Title: NmrA-like domain-containing protein (CHLRE_02g142146v5), Chlamydomonas reinhardtii

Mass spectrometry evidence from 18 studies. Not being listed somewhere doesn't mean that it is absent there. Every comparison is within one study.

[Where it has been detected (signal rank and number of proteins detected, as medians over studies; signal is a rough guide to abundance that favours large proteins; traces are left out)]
* cultured cells [rank 620 of 2300 (15 studies, middle half 490 to 760)]

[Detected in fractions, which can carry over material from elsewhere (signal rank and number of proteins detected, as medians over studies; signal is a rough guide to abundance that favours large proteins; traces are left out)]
* thylakoids, BN-PAGE gel region [rank 29 of 820 (1 study)]
* cultured cells, thylakoid membranes [rank 210 of 1300 (1 study)]
* cultured cells, thylakoids [rank 380 of 2200 (1 study)]
* cultured cells, membranes [rank 420 of 1800 (1 study)]